Title: Probable methyltransferase PMT26 (At5g64030), Arabidopsis thaliana

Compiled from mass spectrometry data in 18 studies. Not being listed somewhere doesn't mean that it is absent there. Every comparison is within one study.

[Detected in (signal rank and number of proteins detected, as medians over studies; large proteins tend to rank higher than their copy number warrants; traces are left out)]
- seed — no. 1800 of 7800 (1 study)
- shoot — no. 1500 of 4400 (3 studies, 1400 to 2400)
- embryo — no. 1100 of 1900 (1 study)
- root — no. 2600 of 6200 (4 studies, 2000 to 5300)
- whole plant — no. 2900 of 7700 (2 studies, 1600 to 4200)
- seedling — no. 2600 of 4700 (3 studies, 2500 to 2800)
- rosette — no. 2600 of 4600 (2 studies, 1900 to 3400)
- leaf epidermis — no. 2400 of 3700 (1 study)

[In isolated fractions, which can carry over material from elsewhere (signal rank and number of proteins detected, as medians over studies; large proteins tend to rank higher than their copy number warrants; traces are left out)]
- root, plasma membrane — no. 490 of 4800 (1 study)
- seed, monosomes — no. 930 of 6300 (1 study)
- cultured cells, clathrin-coated vesicles — no. 890 of 3400 (1 study)
- seed, polysomes — no. 1500 of 5300 (1 study)

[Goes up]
- 150 mM NaCl for 2 days vs untreated, in bes1-D [seedlings of Arabidopsis thaliana bes1-D mutant]: 3.4x (n=3)
- carbon starvation vs control with carbon [Arabidopsis thaliana Col-0 plants]: 1.5x (n=4)
- carbon starvation vs control with carbon, in atg5 knockout [Arabidopsis thaliana plants]: 1.5x (n=4)
- nitrogen starvation vs control with nitrogen, in atg5 knockout [Arabidopsis thaliana plants]: 1.5x (n=4)

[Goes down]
- pNHP1 line vs wild type [leaves of 28-day-old Arabidopsis thaliana plants]: 1.5x (n=3)
- imbibed (48 h) vs after-ripened seeds, monosomal fraction [seeds of Arabidopsis thaliana accession Cvi-0]: 2.1x (n=3)
- Cvi-0 vs Col-0, imbibed seeds, polysomal fraction [seeds of Arabidopsis thaliana accession Cvi-0 vs seeds of Arabidopsis thaliana accession Col-0]: 2.7x (n=3)